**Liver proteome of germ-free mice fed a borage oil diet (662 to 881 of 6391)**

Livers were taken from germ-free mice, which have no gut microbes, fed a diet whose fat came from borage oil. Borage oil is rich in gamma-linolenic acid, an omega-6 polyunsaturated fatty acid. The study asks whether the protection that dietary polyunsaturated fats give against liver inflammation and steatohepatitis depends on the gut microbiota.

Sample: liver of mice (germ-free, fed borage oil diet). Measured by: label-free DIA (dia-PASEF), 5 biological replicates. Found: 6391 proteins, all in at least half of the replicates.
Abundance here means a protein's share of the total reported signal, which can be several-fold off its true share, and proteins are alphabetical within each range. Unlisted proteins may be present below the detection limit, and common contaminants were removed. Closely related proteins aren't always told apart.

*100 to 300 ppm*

| symbol | protein id |
| --- | --- |
| Aadac | Q99PG0 |
| Aadat | Q9WVM8 |
| Aarsd1 | Q3THG9 |
| Acad8 | Q9D7B6 |
| Acadsb | Q9DBL1 |
| Acot1 | O55137 |
| Acot13 | Q9CQR4 |
| Acsl5 | Q8JZR0 |
| Actr2 | P61161 |
| Acy1 | Q99JW2 |
| Agxt | O35423 |
| Ahsg | P29699 |
| Aldh16a1 | Q571I9 |
| Amt | Q8CFA2 |
| Anxa2 | P07356 |
| Ap2b1 | Q9DBG3 |
| Ap2m1 | P84091 |
| Apeh | Q8R146 |
| Apoa2 | P09813 |
| Arpc2 | Q9CVB6 |
| Arpc3 | Q9JM76 |
| Aspdh | Q9DCQ2 |
| Atad3a | Q925I1 |
| Atic | Q9CWJ9 |
| Atp5mk | Q78IK2 |
| B2m | P01887 |
| Bbox1 | Q924Y0 |
| Bckdhb | Q6P3A8 |
| Blmh | Q8R016 |
| Bpnt1 | Q9Z0S1 |
| C1qbp | O35658 |
| Cand1 | Q6ZQ38 |
| Cap1 | P40124 |
| Cbr4 | Q91VT4 |
| Cct3 | P80318 |
| Cct8 | P42932 |
| Cdc42 | P60766 |
| Cenpv | Q9CXS4 |
| Ces1c | P23953 |
| Clpx | Q9JHS4 |
| Clta | O08585 |
| Cmas | Q99KK2 |
| Cnn3 | Q9DAW9 |
| Cobl | Q5NBX1 |
| Copg1 | Q9QZE5 |
| Coq6 | Q8R1S0 |
| Creg1 | O88668 |
| Csad | Q9DBE0 |
| Cse1l | Q9ERK4 |
| Cttn | Q60598 |
| Cyp1a2 | P00186 |
| Cyp2a5 | P20852 |
| Cyp2c50 | Q91X77 |
| Dad1 | P61804 |
| Ddx39b | Q9Z1N5 |
| Dglucy | Q8BH86 |
| Dhtkd1 | A2ATU0 |
| Dnaja2 | Q9QYJ0 |
| Dnm1l | Q8K1M6 |
| Dpp3 | Q99KK7 |
| Echdc2 | Q3TLP5 |
| Echdc3 | Q9D7J9 |
| Eif1a | Q60872 |
| Eif2s2 | Q99L45 |
| Eif3a | P23116 |
| Eif3c | Q8R1B4 |
| Eif3i | Q9QZD9 |
| Erh | P84089 |
| Erp29 | P57759 |
| F2 | P19221 |
| Fau | P62862 |
| Fbl | P35550 |
| Fkbp2 | P45878 |
| Flnb | Q80X90 |
| Flnc | Q8VHX6 |
| Fmo1 | P50285 |
| Fuom | Q8R2K1 |
| G3bp1 | P97855 |
| Galk1 | Q9R0N0 |
| Gart | Q64737 |
| Gcat | O88986 |
| Gchfr | P99025 |
| Gck | P52792 |
| Gclm | O09172 |
| Gfm1 | Q8K0D5 |
| Gk | Q64516 |
| Gldc | Q91W43 |
| Glrx3 | Q9CQM9 |
| Glrx5 | Q80Y14 |
| Gmfb | Q9CQI3 |
| Gorasp2 | Q99JX3 |
| Gpt2 | Q8BGT5 |
| Gstm6 | O35660 |
| H2az1/H2az2 | P0C0S6 |
| Hao1 | Q9WU19 |
| Hdgf | P51859 |
| Hdhd2 | Q3UGR5 |
| Hnrnpc | Q9Z204 |
| Hnrnpd | Q60668 |
| Hnrnph1 | O35737 |
| Hnrnpl | Q8R081 |
| Hnrnpm | Q9D0E1 |
| Hrg | Q9ESB3 |
| Hsd17b11 | Q9EQ06 |
| Hsd17b13 | Q8VCR2 |
| Idh3g | P70404 |
| Ifi35 | Q9D8C4 |
| Itpa | Q9D892 |
| Kmo | Q91WN4 |
| Kpnb1 | P70168 |
| L2hgdh | Q91YP0 |
| Lactb | Q9EP89 |
| Lamp2 | P17047 |
| Lasp1 | Q61792 |
| Lonp2 | Q9DBN5 |
| Lta4h | P24527 |
| Macrod1 | Q922B1 |
| Matr3 | Q8K310 |
| Mavs | Q8VCF0 |
| Mix23 | Q8R3Q6 |
| Msn | P26041 |
| Mtap | Q9CQ65 |
| Mtpn | P62774 |
| Mup20 | Q5FW60 |
| Mup3 | P04939 |
| Nadk2 | Q8C5H8 |
| Nap1l1 | P28656 |
| Nap1l4 | Q78ZA7 |
| Naxd | Q9CZ42 |
| Naxe | Q8K4Z3 |
| Ndufa2 | Q9CQ75 |
| Ndufab1 | Q9CR21 |
| Ndufs4 | Q9CXZ1 |
| Ndufv1 | Q91YT0 |
| Nedd8 | P29595 |
| Ostf1 | Q62422 |
| Pdcd6ip | Q9WU78 |
| Pdhx | Q8BKZ9 |
| Pdia5 | Q921X9 |
| Pitrm1 | Q8K411 |
| Plg | P20918 |
| Pm20d1 | Q8C165 |
| Pmm2 | Q9Z2M7 |
| Pon1 | P52430 |
| Ppa2 | Q91VM9 |
| Ppp1cc | P63087 |
| Ppp2r1a | Q76MZ3 |
| Prkar2a | P12367 |
| Prrc1 | Q3UPH1 |
| Psap | Q61207 |
| Psma3 | O70435 |
| Psmb1 | O09061 |
| Psmb6 | Q60692 |
| Psmd12 | Q9D8W5 |
| Psmd2 | Q8VDM4 |
| Psmd4 | O35226 |
| Psmd7 | P26516 |
| Ptgr3 | Q8BGC4 |
| Ptma | P26350 |
| Ptrh2 | Q8R2Y8 |
| Pycr3 | Q9DCC4 |
| Q5EBG8 | Q5EBG8 |
| Rab10 | P61027 |
| Rab7a | P51150 |
| Rap1a | P62835 |
| Rmdn2 | Q8BSE0 |
| Rmdn3 | Q3UJU9 |
| Rpl10a | P53026 |
| Rpl11 | Q9CXW4 |
| Rpl21 | O09167 |
| Rpl27 | P61358 |
| Rpl27a | P14115 |
| Rpl29 | P47915 |
| Rpl4 | Q9D8E6 |
| Rpl7a | P12970 |
| Rpl9 | P51410 |
| Rps15a | P62245 |
| Rps28 | P62858 |
| Rps29 | P62274 |
| Rps8 | P62242 |
| Rsu1 | Q01730 |
| RTRAF | Q9CQE8 |
| Sar1a | P36536 |
| Scrn2 | Q8VCA8 |
| Sec14l4 | Q8R0F9 |
| Sec31a | Q3UPL0 |
| Serpina1a | P07758 |
| Sfpq | Q8VIJ6 |
| Sh3bgrl | Q9JJU8 |
| Shpk | Q9D5J6 |
| Sirt5 | Q8K2C6 |
| Slc25a10 | Q9QZD8 |
| Snu13 | Q9D0T1 |
| Spryd4 | Q91WK1 |
| Sri | Q6P069 |
| Srsf3 | P84104 |
| Ssbp1 | Q9CYR0 |
| Stard5 | Q9EPQ7 |
| Stat5b | P42232 |
| Sult1b1 | Q9QWG7 |
| Tagln2 | Q9WVA4 |
| Tbcel | Q8C5W3 |
| Thrsp | Q62264 |
| Timm44 | O35857 |
| Tinagl1 | Q99JR5 |
| Tln1 | P26039 |
| Tpm3 | P21107 |
| Ttpa | Q8BWP5 |
| Txn2 | P97493 |
| Txndc17 | Q9CQM5 |
| Tymp | Q99N42 |
| Uqcr10 | Q8R1I1 |
| Urod | P70697 |
| Uso1 | Q9Z1Z0 |
| Vapb | Q9QY76 |
| Vdac2 | Q60930 |
| Vtn | P29788 |
| Wdr1 | O88342 |
| Ywhah | P68510 |
| Ywhaq | P68254 |